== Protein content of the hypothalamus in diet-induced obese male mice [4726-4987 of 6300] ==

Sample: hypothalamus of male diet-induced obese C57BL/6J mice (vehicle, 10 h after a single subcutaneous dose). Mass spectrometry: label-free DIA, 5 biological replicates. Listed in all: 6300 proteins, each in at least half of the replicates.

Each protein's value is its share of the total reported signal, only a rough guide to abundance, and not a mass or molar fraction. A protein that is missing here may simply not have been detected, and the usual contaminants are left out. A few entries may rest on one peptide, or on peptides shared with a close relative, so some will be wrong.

- Wdr18 (WD repeat-containing protein 18) [Q4VBE8]	7.2 ppm
- Gtpbp4 (GTP-binding protein 4) [Q99ME9]	7.2 ppm
- Ptk7 (Inactive tyrosine-protein kinase 7) [Q8BKG3]	7.2 ppm
- Igkv6-17 (Immunoglobulin kappa chain variable 6-17) [P01633]	7.1 ppm, detected in 4 of 5
- Rsl1d1 (Ribosomal L1 domain-containing protein 1) [Q8BVY0]	7.1 ppm
- Nfia (Nuclear factor 1 A-type) [Q02780]	7.1 ppm
- Ngly1 (Peptide-N(4)-(N-acetyl-beta-glucosaminyl)asparagine amidase) [Q9JI78]	7.1 ppm
- Cox7a2l (Cytochrome c oxidase subunit 7A2-like, mitochondrial) [Q61387]	7.1 ppm
- Itga3 (Integrin alpha-3) [Q62470]	7.1 ppm
- Garnl3 (GTPase-activating Rap/Ran-GAP domain-like protein 3) [Q3V0G7]	7.1 ppm
- Usp13 (Ubiquitin carboxyl-terminal hydrolase 13) [Q5BKP2]	7.1 ppm
- Scaf4 (SR-related and CTD-associated factor 4) [Q7TSH6]	7.1 ppm
- Pir (Pirin) [Q9D711]	7.1 ppm
- Ptp4a2 (Protein tyrosine phosphatase type IVA 2) [O70274]	7.1 ppm
- Cdkn2aip (CDKN2A-interacting protein) [Q8BI72]	7.1 ppm
- Slc8a3 (Sodium/calcium exchanger 3) [S4R2P9]	7.1 ppm
- Eif2b4 (Translation initiation factor eIF2B subunit delta) [Q61749]	7.1 ppm
- Pik3r1 (Phosphatidylinositol 3-kinase regulatory subunit alpha) [P26450]	7.1 ppm
- Kank4 (KN motif and ankyrin repeat domain-containing protein 4) [Q6P9J5]	7.1 ppm
- Zfand1 (AN1-type zinc finger protein 1) [Q8BFR6]	7.1 ppm
- Enpp5 (Ectonucleotide pyrophosphatase/phosphodiesterase family member 5) [Q9EQG7]	7.1 ppm
- Mto1 (5-taurinomethyluridine-[tRNA] synthase subunit MTO1, mitochondrial) [Q923Z3]	7.1 ppm
- Lrrc8c (Volume-regulated anion channel subunit LRRC8C) [Q8R502]	7.1 ppm
- Kyat1 (Kynurenine--oxoglutarate transaminase 1) [Q8BTY1]	7.1 ppm
- Homer2 (Homer protein homolog 2) [Q9QWW1]	7.1 ppm
- Erap1 (Endoplasmic reticulum aminopeptidase 1) [Q9EQH2]	7.1 ppm
- Fhit (Bis(5'-adenosyl)-triphosphatase) [O89106]	7.1 ppm
- Tmcc1 (Transmembrane and coiled-coil domains protein 1) [Q69ZZ6]	7.1 ppm
- Reep3 (Receptor expression-enhancing protein 3) [Q99KK1]	7.1 ppm
- Unc5a (Netrin receptor UNC5A) [Q8K1S4]	7 ppm
- Slc23a2 (Solute carrier family 23 member 2) [Q9EPR4]	7 ppm
- Nelfe (Negative elongation factor E) [P19426]	7 ppm
- N4bp1 (NEDD4-binding protein 1) [Q6A037]	7 ppm
- Ednrb (Endothelin receptor type B) [P48302]	7 ppm
- Hdhd5 (Haloacid dehalogenase-like hydrolase domain-containing 5) [Q91WM2]	7 ppm
- Mrpl39 (Large ribosomal subunit protein mL39) [Q9JKF7]	7 ppm
- Celf1 (CUGBP Elav-like family member 1) [P28659]	7 ppm
- Ift81 (Intraflagellar transport protein 81 homolog) [O35594]	7 ppm
- Glipr2 (Golgi-associated plant pathogenesis-related protein 1) [Q9CYL5]	7 ppm
- Irf2bpl (Probable E3 ubiquitin-protein ligase IRF2BPL) [Q8K3X4]	7 ppm
- Cntn3 (Contactin-3) [Q07409]	7 ppm
- Tspan33 (Tetraspanin-33) [Q8R3S2]	7 ppm
- Grin2a (Glutamate receptor ionotropic, NMDA 2A) [P35436]	7 ppm
- Lrrc16a (Isoform of Q6EDY6, Leucine-rich repeat-containing protein 16A) [D3Z030]	7 ppm
- Zmiz1/Zmiz2 (Zinc finger MIZ domain-containing protein 1) [Q6P1E1]	7 ppm
- Ankrd13a (Ankyrin repeat domain-containing protein 13A) [Q80UP5]	7 ppm
- Pygl (Glycogen phosphorylase, liver form) [Q9ET01]	7 ppm
- Usp54 (Ubiquitin carboxyl-terminal hydrolase 54) [Q8BL06]	7 ppm
- Wdr91 (WD repeat-containing protein 91) [Q7TMQ7]	7 ppm
- Jmy (Junction-mediating and -regulatory protein) [Q9QXM1]	7 ppm
- Bmpr2 (Bone morphogenetic protein receptor type-2) [O35607]	7 ppm
- Arl6ip4 (ADP-ribosylation factor-like protein 6-interacting protein 4) [Q9JM93]	6.9 ppm
- Nup153 (Nuclear pore complex protein Nup153) [E9Q3G8]	6.9 ppm
- Tcof1 (Treacle protein) [O08784]	6.9 ppm
- Qrsl1 (Glutamyl-tRNA(Gln) amidotransferase subunit A, mitochondrial) [Q9CZN8]	6.9 ppm
- Scgn (Secretagogin) [Q91WD9]	6.9 ppm
- Ip6k1 (Inositol hexakisphosphate kinase 1) [Q6PD10]	6.9 ppm
- Mrpl2 (Large ribosomal subunit protein uL2m) [Q9D773]	6.9 ppm
- Top1 (DNA topoisomerase 1) [Q04750]	6.9 ppm
- Tex10 (Testis-expressed protein 10) [Q3URQ0]	6.9 ppm
- Rpl36a (Large ribosomal subunit protein eL42) [P83882]	6.9 ppm
- Sun1 (SUN domain-containing protein 1) [Q9D666]	6.9 ppm
- Gnptg (N-acetylglucosamine-1-phosphotransferase subunit gamma) [Q6S5C2]	6.9 ppm
- Cnpy4 (Protein canopy homolog 4) [Q8BQ47]	6.9 ppm
- Stambpl1 (AMSH-like protease) [Q76N33]	6.9 ppm
- Mief1 (Mitochondrial dynamics protein MID51) [Q8BGV8]	6.9 ppm
- Tbc1d4 (TBC1 domain family member 4) [Q8BYJ6]	6.9 ppm
- Pex11b (Peroxisomal membrane protein 11B) [Q9Z210]	6.9 ppm
- Orm1 (Alpha-1-acid glycoprotein 1) [Q60590]	6.9 ppm
- Dcaf8 (DDB1- and CUL4-associated factor 8) [Q8N7N5]	6.9 ppm
- Rps6ka5 (Ribosomal protein S6 kinase alpha-5) [Q8C050]	6.9 ppm
- Nacad (NAC-alpha domain-containing protein 1) [Q5SWP3]	6.9 ppm
- Rnf40 (E3 ubiquitin-protein ligase BRE1B) [Q3U319]	6.9 ppm
- Dhx29 (ATP-dependent RNA helicase DHX29) [Q6PGC1]	6.9 ppm
- Arih1 (E3 ubiquitin-protein ligase ARIH1) [Q9Z1K5]	6.9 ppm
- Ankrd50 (Protein Ankrd50) [F7BE84]	6.9 ppm
- Grk3 (G protein-coupled receptor kinase 3) [Q3UYH7]	6.8 ppm
- Smyd3 (Histone-lysine N-methyltransferase SMYD3) [Q9CWR2]	6.8 ppm
- Sdk2 (Protein sidekick-2) [Q6V4S5]	6.8 ppm
- Fbxo21 (F-box only protein 21) [Q8VDH1]	6.8 ppm
- Retreg3 (Reticulophagy regulator 3) [Q9CQV4]	6.8 ppm
- Cdk17 (Cyclin-dependent kinase 17) [Q8K0D0]	6.8 ppm
- Dnajc2 (DnaJ homolog subfamily C member 2) [P54103]	6.8 ppm
- Cacnb3 (Voltage-dependent L-type calcium channel subunit beta-3) [P54285]	6.8 ppm
- Plekha7 (Pleckstrin homology domain-containing family A member 7) [Q3UIL6]	6.8 ppm
- Tbl1xr1 (F-box-like/WD repeat-containing protein TBL1XR1) [Q8BHJ5]	6.8 ppm
- Mtnd4 (NADH-ubiquinone oxidoreductase chain 4) [P03911]	6.8 ppm
- Sgsm2 (Small G protein signaling modulator 2) [Q80U12]	6.8 ppm
- Atf2 (Cyclic AMP-dependent transcription factor ATF-2) [P16951]	6.8 ppm
- Ighv6-3 (Protein Ighv6-3) [A0A075B5T2]	6.8 ppm
- Fads2 (Acyl-CoA 6-desaturase) [Q9Z0R9]	6.8 ppm
- Slitrk5 (SLIT and NTRK-like protein 5) [Q810B7]	6.8 ppm
- Hars2 (Histidine--tRNA ligase, mitochondrial) [Q99KK9]	6.8 ppm
- Slmap (Sarcolemmal membrane-associated protein) [Q3URD3]	6.8 ppm
- Ppp1r10 (Serine/threonine-protein phosphatase 1 regulatory subunit 10) [Q80W00]	6.8 ppm
- Cpn2 (Carboxypeptidase N subunit 2) [Q9DBB9]	6.8 ppm
- Aars2 (Alanine--tRNA ligase, mitochondrial) [Q14CH7]	6.8 ppm
- Il1rap (Interleukin-1 receptor accessory protein) [Q61730]	6.8 ppm
- Ncor2 (Nuclear receptor corepressor 2) [Q9WU42]	6.8 ppm
- Ankrd17 (Ankyrin repeat domain-containing protein 17) [Q99NH0]	6.8 ppm
- Mat1a (S-adenosylmethionine synthase isoform type-1) [Q91X83]	6.7 ppm, detected in 3 of 5
- Zc3h14 (Zinc finger CCCH domain-containing protein 14) [Q8BJ05]	6.7 ppm
- Nup214 (Nuclear pore complex protein Nup214) [Q80U93]	6.7 ppm
- Lypd1 (Ly6/PLAUR domain-containing protein 1) [Q8BLC3]	6.7 ppm
- Irs2 (Insulin receptor substrate 2) [P81122]	6.7 ppm
- Metap1 (Methionine aminopeptidase 1) [Q8BP48]	6.7 ppm
- Jph3 (Junctophilin-3) [Q9ET77]	6.7 ppm
- Nup88 (Nuclear pore complex protein Nup88) [Q8CEC0]	6.7 ppm
- Pcyt1a (Choline-phosphate cytidylyltransferase A) [P49586]	6.7 ppm
- B3galt6 (Beta-1,3-galactosyltransferase 6) [Q91Z92]	6.7 ppm
- Tmem254 (Transmembrane protein 254) [P0DN89]	6.7 ppm
- Ogfrl1 (Opioid growth factor receptor-like protein 1) [Q8VE52]	6.7 ppm
- Lrrtm1 (Leucine-rich repeat transmembrane neuronal protein 1) [Q8K377]	6.7 ppm
- Atrn (Attractin) [Q9WU60]	6.7 ppm
- Gpat4 (Glycerol-3-phosphate acyltransferase 4) [Q8K2C8]	6.7 ppm
- Ephb1 (Ephrin type-B receptor 1) [Q8CBF3]	6.7 ppm
- Mcfd2 (Multiple coagulation factor deficiency protein 2 homolog) [Q8K5B2]	6.7 ppm
- Hspbp1 (Hsp70-binding protein 1) [Q99P31]	6.7 ppm
- Mpped2 (Metallophosphoesterase MPPED2) [Q9CZJ0]	6.7 ppm
- Q9CYS6 (Uncharacterized protein C2orf72 homolog)	6.7 ppm
- Gabra3 (Gamma-aminobutyric acid receptor subunit alpha-3) [P26049]	6.7 ppm
- Terf2ip (Telomeric repeat-binding factor 2-interacting protein 1) [Q91VL8]	6.7 ppm
- Borcs7 (BLOC-1-related complex subunit 7) [Q9CRC6]	6.7 ppm
- Coro6 (Coronin-6) [Q920M5]	6.7 ppm
- Trabd (TraB domain-containing protein) [Q99JY4]	6.7 ppm
- Syn3 (Synapsin-3) [Q8JZP2]	6.7 ppm
- A1bg (Alpha-1B-glycoprotein) [Q19LI2]	6.6 ppm, detected in 4 of 5
- Gcg (Pro-glucagon) [P55095]	6.6 ppm
- Ins2 (Insulin-2) [P01326]	6.6 ppm, detected in 3 of 5
- Taf9b/Taf9 (Transcription initiation factor TFIID subunit 9B) [Q6NZA9]	6.6 ppm
- Gpx7 (Glutathione peroxidase 7) [Q99LJ6]	6.6 ppm, detected in 4 of 5
- Cog1 (Conserved oligomeric Golgi complex subunit 1) [Q9Z160]	6.6 ppm
- Hecw2 (E3 ubiquitin-protein ligase HECW2) [Q6I6G8]	6.6 ppm
- Mrpl38 (Large ribosomal subunit protein mL38) [Q8K2M0]	6.6 ppm
- Slit2 (Slit homolog 2 protein) [Q9R1B9]	6.6 ppm
- Serpina6 (Corticosteroid-binding globulin) [Q06770]	6.6 ppm
- Nsg2 (Neuronal vesicle trafficking-associated protein 2) [P47759]	6.6 ppm
- Sos2 (Son of sevenless homolog 2) [Q02384]	6.6 ppm
- C78339 (Protein C78339) [Q3URQ4]	6.6 ppm
- Edf1 (Endothelial differentiation-related factor 1) [Q9JMG1]	6.6 ppm
- Nub1 (NEDD8 ultimate buster 1) [P54729]	6.5 ppm
- Col6a1 (Collagen alpha-1(VI) chain) [Q04857]	6.5 ppm, detected in 4 of 5
- Bloc1s3 (Biogenesis of lysosome-related organelles complex 1 subunit 3) [Q5U5M8]	6.5 ppm
- Rab28 (Ras-related protein Rab-28) [Q99KL7]	6.5 ppm
- Syt11 (Synaptotagmin-11) [Q9R0N3]	6.5 ppm
- Mfap1 (Microfibrillar-associated protein 1) [Q9CQU1]	6.5 ppm
- Ss18l1 (Calcium-responsive transactivator) [Q8BW22]	6.5 ppm
- Pja2 (E3 ubiquitin-protein ligase Praja-2) [Q80U04]	6.5 ppm
- Nrm (Nurim) [Q8VC65]	6.5 ppm
- Mrps11 (Small ribosomal subunit protein uS11m) [Q9DCA2]	6.5 ppm
- Enpp2 (Autotaxin) [Q9R1E6]	6.5 ppm
- Rrm2b (Ribonucleoside-diphosphate reductase subunit M2 B) [Q6PEE3]	6.5 ppm
- Dlgap2 (Disks large-associated protein 2) [Q8BJ42]	6.5 ppm
- Mad1l1 (Mitotic spindle assembly checkpoint protein MAD1) [Q9WTX8]	6.5 ppm
- F13a1 (Coagulation factor XIII A chain) [Q8BH61]	6.5 ppm
- Wipi1 (WD repeat domain phosphoinositide-interacting protein 1) [Q8R3E3]	6.5 ppm
- Mrpl24 (Large ribosomal subunit protein uL24m) [Q9CQ06]	6.5 ppm
- Sart1 (U4/U6.U5 tri-snRNP-associated protein 1) [Q9Z315]	6.5 ppm
- Lpcat3 (Lysophospholipid acyltransferase 5) [Q91V01]	6.5 ppm
- Frs2 (Fibroblast growth factor receptor substrate 2) [Q8C180]	6.5 ppm
- Sbf2 (Myotubularin-related protein 13) [E9PXF8]	6.5 ppm
- Sars2 (Serine--tRNA ligase, mitochondrial) [Q9JJL8]	6.5 ppm
- Fbxo44 (F-box only protein 44) [Q8BK26]	6.5 ppm
- Dnttip2 (Deoxynucleotidyltransferase terminal-interacting protein 2) [Q8R2M2]	6.5 ppm
- Arhgef4 (Isoform of Q7TNR9, Rho guanine nucleotide exchange factor 4) [E9PYK8]	6.5 ppm
- Ugt8 (2-hydroxyacylsphingosine 1-beta-galactosyltransferase) [Q64676]	6.5 ppm
- Pitpnm3 (Membrane-associated phosphatidylinositol transfer protein 3) [Q3UHE1]	6.4 ppm
- Acot6 (Acyl-coenzyme A thioesterase 6) [Q32Q92]	6.4 ppm
- Lrrc49 (Leucine-rich repeat-containing protein 49) [Q91YK0]	6.4 ppm
- Mdga1 (MAM domain-containing glycosylphosphatidylinositol anchor protein 1) [Q0PMG2]	6.4 ppm
- Poldip3 (Polymerase delta-interacting protein 3) [Q8BG81]	6.4 ppm
- Eef1akmt2 (EEF1A lysine methyltransferase 2) [Q9D853]	6.4 ppm
- Cntn6 (Contactin-6) [Q9JMB8]	6.4 ppm
- Ppp4r3a (Serine/threonine-protein phosphatase 4 regulatory subunit 3A) [Q6P2K6]	6.4 ppm
- Ccny (Cyclin-Y) [Q8BGU5]	6.4 ppm
- Pde8a (High affinity cAMP-specific and IBMX-insensitive 3',5'-cyclic phosphodiesterase 8A) [O88502]	6.4 ppm
- Itfg2 (KICSTOR complex protein ITFG2) [Q91WI7]	6.4 ppm
- Pdzd4 (PDZ domain-containing protein 4) [Q9QY39]	6.4 ppm
- Trpm3 (Transient receptor potential cation channel subfamily M member 3) [J9SQF3]	6.4 ppm
- Dhrs11 (Dehydrogenase/reductase SDR family member 11) [Q3U0B3]	6.4 ppm
- Ppp4r2 (Serine/threonine-protein phosphatase 4 regulatory subunit 2) [Q0VGB7]	6.4 ppm
- Mrpl11 (Large ribosomal subunit protein uL11m) [Q9CQF0]	6.4 ppm
- Spg21 (Maspardin) [Q9CQC8]	6.4 ppm
- Arhgef40 (Rho guanine nucleotide exchange factor 40) [Q3UPH7]	6.4 ppm
- Ergic3 (Endoplasmic reticulum-Golgi intermediate compartment protein 3) [Q9CQE7]	6.4 ppm
- Syt17 (Synaptotagmin-17) [Q920M7]	6.4 ppm
- Fbxo45 (F-box/SPRY domain-containing protein 1) [Q8K3B1]	6.4 ppm
- Smarcb1 (SWI/SNF-related matrix-associated actin-dependent regulator of chromatin subfamily B member 1) [Q9Z0H3]	6.4 ppm
- Golga1 (Golgin subfamily A member 1) [Q9CW79]	6.4 ppm
- Cox19 (Cytochrome c oxidase assembly protein COX19) [Q8K0C8]	6.4 ppm
- Nck1 (SH2/SH3 adapter protein Nck1) [Q99M51]	6.4 ppm
- Cd59a (CD59A glycoprotein) [O55186]	6.4 ppm
- Map3k4 (Mitogen-activated protein kinase kinase kinase 4) [O08648]	6.4 ppm
- Podxl (Podocalyxin) [Q9R0M4]	6.3 ppm
- Mbd3 (Methyl-CpG-binding domain protein 3) [Q9Z2D8]	6.3 ppm
- Phkg2 (Phosphorylase b kinase gamma catalytic chain, liver/testis isoform) [Q9DB30]	6.3 ppm
- Apoc2 (Apolipoprotein C-II) [Q05020]	6.3 ppm
- Adi1 (Acireductone dioxygenase) [Q99JT9]	6.3 ppm
- Jakmip2 (MCG4624, isoform CRA_c) [D3YXK0]	6.3 ppm
- Aldob (Fructose-bisphosphate aldolase B) [Q91Y97]	6.3 ppm
- Tmem143 (Transmembrane protein 143) [Q8VD26]	6.3 ppm
- Phlpp1 (PH domain leucine-rich repeat-containing protein phosphatase 1) [Q8CHE4]	6.3 ppm
- Abraxas2 (BRISC complex subunit Abraxas 2) [Q3TCJ1]	6.3 ppm
- Pid1 (PTB-containing, cubilin and LRP1-interacting protein) [Q3UBG2]	6.3 ppm
- Ag2 (Uncharacterized protein C11orf96 homolog) [Q3UPL5]	6.3 ppm
- B4galt3 (Beta-1,4-galactosyltransferase 3) [Q91YY2]	6.3 ppm
- Gdpgp1 (GDP-D-glucose phosphorylase 1) [Q3TLS3]	6.3 ppm
- Rcn3 (Reticulocalbin-3) [Q8BH97]	6.3 ppm
- Pard3 (Partitioning defective 3 homolog) [Q99NH2]	6.3 ppm
- Alkbh7 (Alpha-ketoglutarate-dependent dioxygenase alkB homolog 7, mitochondrial) [Q9D6Z0]	6.3 ppm
- Cacng4 (Voltage-dependent calcium channel gamma-4 subunit) [Q9JJV4]	6.3 ppm
- Slc25a44 (Solute carrier family 25 member 44) [Q8BGF9]	6.3 ppm
- Foxred1 (FAD-dependent oxidoreductase domain-containing protein 1) [Q3TQB2]	6.2 ppm
- Ggt1 (Glutathione hydrolase 1 proenzyme) [Q60928]	6.2 ppm
- Cdkl5 (Cyclin-dependent kinase-like 5) [Q3UTQ8]	6.2 ppm
- Phlpp2 (PH domain leucine-rich repeat-containing protein phosphatase 2) [Q8BXA7]	6.2 ppm
- Mxra7 (Matrix-remodeling-associated protein 7) [Q9CZH7]	6.2 ppm
- Adprm (Manganese-dependent ADP-ribose/CDP-alcohol diphosphatase) [Q99KS6]	6.2 ppm
- Rnf17 (RING finger protein 17) [Q99MV7]	6.2 ppm
- Arhgef18 (Rho guanine nucleotide exchange factor 18) [Q6P9R4]	6.2 ppm
- Bag2 (BAG family molecular chaperone regulator 2) [Q91YN9]	6.2 ppm
- Arnt2 (Aryl hydrocarbon receptor nuclear translocator 2) [Q61324]	6.2 ppm
- B9d1 (B9 domain-containing protein 1) [Q9R1S0]	6.2 ppm
- Angel2 (Protein angel homolog 2) [Q8K1C0]	6.2 ppm
- Lmln (Leishmanolysin-like peptidase) [Q8BMN4]	6.2 ppm
- Cdk5r1 (Cyclin-dependent kinase 5 activator 1) [P61809]	6.2 ppm
- Ddx25 (ATP-dependent RNA helicase DDX25) [Q9QY15]	6.2 ppm
- Mrpl55 (Large ribosomal subunit protein mL55) [Q9CZ83]	6.2 ppm
- Tmem106b (Transmembrane protein 106B) [Q80X71]	6.2 ppm
- Ctr9 (RNA polymerase-associated protein CTR9 homolog) [Q62018]	6.2 ppm
- Wdr13 (WD repeat-containing protein 13) [Q91V09]	6.2 ppm
- Tax1bp1 (Tax1-binding protein 1 homolog) [Q3UKC1]	6.2 ppm
- Edc3 (Enhancer of mRNA-decapping protein 3) [Q8K2D3]	6.2 ppm
- Capg (Macrophage-capping protein) [P24452]	6.1 ppm
- Txlna (Alpha-taxilin) [Q6PAM1]	6.1 ppm
- Tbl1x (F-box-like/WD repeat-containing protein TBL1X) [Q9QXE7]	6.1 ppm
- Cep97 (Centrosomal protein of 97 kDa) [Q9CZ62]	6.1 ppm
- Crbn (Protein cereblon) [Q8C7D2]	6.1 ppm
- Elfn1 (Protein ELFN1) [Q8C8T7]	6.1 ppm
- Dhrs13 (Dehydrogenase/reductase SDR family member 13) [Q5SS80]	6.1 ppm
- Ttl (Tubulin--tyrosine ligase) [P38585]	6.1 ppm
- Thoc2 (THO complex subunit 2) [B1AZI6]	6.1 ppm
- Hps5 (BLOC-2 complex member HPS5) [P59438]	6.1 ppm
- Sema4f (Semaphorin-4F) [Q9Z123]	6.1 ppm
- Rras2 (Ras-related protein R-Ras2) [P62071]	6.1 ppm
- Kcnip4 (Kv channel-interacting protein 4) [Q6PHZ8]	6.1 ppm
- Tsc22d4 (Isoform of Q9EQN3, TSC22 domain family protein 4) [D3YZZ4]	6.1 ppm
- Cox7a1 (Cytochrome c oxidase subunit 7A1, mitochondrial) [P56392]	6.1 ppm
- Ntng1 (Netrin-G1) [Q8R4G0]	6.1 ppm
- Znrf1 (E3 ubiquitin-protein ligase ZNRF1) [Q91V17]	6.1 ppm
- Lrfn1 (Leucine-rich repeat and fibronectin type III domain-containing protein 1) [Q2WF71]	6.1 ppm
- Tfip11 (Tuftelin-interacting protein 11) [Q9ERA6]	6.1 ppm
- Ndufaf6 (NADH dehydrogenase (ubiquinone) complex I, assembly factor 6) [A2AIL4]	6.1 ppm
- Brcc3 (Lys-63-specific deubiquitinase BRCC36) [P46737]	6.1 ppm
- Hopx (Homeodomain-only protein) [Q8R1H0]	6 ppm
- Map3k5 (Mitogen-activated protein kinase kinase kinase 5) [O35099]	6 ppm
- Polr2h (DNA-directed RNA polymerases I, II, and III subunit RPABC3) [Q923G2]	6 ppm
- Tbc1d9 (TBC1 domain family member 9) [Q3UYK3]	6 ppm
- Mvk (Mevalonate kinase) [Q9R008]	6 ppm
- Slco3a1 (Solute carrier organic anion transporter family member 3A1) [Q8R3L5]	6 ppm
- Map4k3 (Mitogen-activated protein kinase kinase kinase kinase 3) [Q99JP0]	6 ppm
- Slc22a17 (Solute carrier family 22 member 17) [Q9D9E0]	6 ppm